# CD630_08810 – Band 7 domain-containing protein in Clostridioides difficile

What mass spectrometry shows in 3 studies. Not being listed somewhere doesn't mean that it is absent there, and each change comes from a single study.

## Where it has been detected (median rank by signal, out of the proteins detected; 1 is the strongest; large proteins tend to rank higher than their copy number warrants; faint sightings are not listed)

cultured cells (Clostridioides difficile with Agathobacter rectalis) [rank 490 of 1700 (1 study)]
cultured cells [rank 540 of 1700 (2 studies, 370 to 700)]

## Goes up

spores vs vegetative cells [spores of Clostridioides difficile 630 vs vegetative cells of Clostridioides difficile 630 grown in culture]: 2.2× (n=3)